Rhodotorula toruloides RHTO_04463 Phosphoketolase

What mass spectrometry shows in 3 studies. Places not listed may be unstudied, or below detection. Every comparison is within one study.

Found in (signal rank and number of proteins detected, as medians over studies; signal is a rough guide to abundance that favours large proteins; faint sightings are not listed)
cultured cells — no. 270 of 2800 (3 studies, 130 to 380)

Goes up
120 h stationary phase vs 48 h exponential phase, in Rhodotorula toruloides cells grown on xylose in batch bioreactors: 1.9x (n=3)
168 h late stationary phase vs 48 h exponential phase, in Rhodotorula toruloides cells grown on xylose in batch bioreactors: 1.8x (n=3)